## Flagellar L-ring protein (flgH) in Zymomonas mobilis

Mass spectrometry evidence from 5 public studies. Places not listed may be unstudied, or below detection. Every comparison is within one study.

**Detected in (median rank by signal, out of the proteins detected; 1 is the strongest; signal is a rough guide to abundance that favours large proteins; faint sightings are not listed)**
cultured cells; no. 820 of 1500 (4 studies, 600 to 1000)

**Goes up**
cell pellets of Zymomonas mobilis ZM4 expressing Caulobacter crescentus glycosyl hydrolase GH3 | cellobiose-adapted growth vs glucose growth | 2.1-fold (n=3)
Zymomonas mobilis ZM4 cells grown in minimal medium with glucose vs Zymomonas mobilis ZM4 cells grown in rich medium with glucose | minimal vs rich medium, anaerobic, growth phase | 1.8-fold (n=3)
Zymomonas mobilis ZM4 cells grown in minimal medium with glucose vs Zymomonas mobilis ZM4 cells grown in rich medium with glucose | minimal vs rich medium, anaerobic, stationary phase | 1.7-fold (n=3)
Zymomonas mobilis ZM4 cultures grown anaerobically | 0.3 M ethanol vs untreated minimal medium | 1.5-fold (n=3)

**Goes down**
Zymomonas mobilis ZM4 cultures grown anaerobically | 25% hydrolysate vs minimal medium | 4.4-fold (n=3)
Zymomonas mobilis ZM4 cultures grown anaerobically | 50% hydrolysate vs minimal medium | 1.9-fold (n=3)
Zymomonas mobilis ZM4 cultures grown anaerobically | 100% hydrolysate vs minimal medium | 3.1-fold (n=3)
Zymomonas mobilis ZM4 cultures grown anaerobically | 0.1 M isobutanol vs untreated minimal medium | 1.5-fold (n=4)
Zymomonas mobilis ZM4 cultures grown anaerobically | 0.15 M isobutanol vs untreated minimal medium | 3.3-fold (n=4)